## Gallus gallus GNG7 (Guanine nucleotide-binding protein subunit gamma)

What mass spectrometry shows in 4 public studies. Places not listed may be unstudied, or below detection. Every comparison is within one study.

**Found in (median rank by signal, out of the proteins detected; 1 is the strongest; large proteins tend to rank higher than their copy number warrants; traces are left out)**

liver — rank 930 of 5300 (1 study)
brain — rank 1100 of 6300 (1 study)
DT40 cells — rank 2500 of 5100 (2 studies, 2200 to 2700)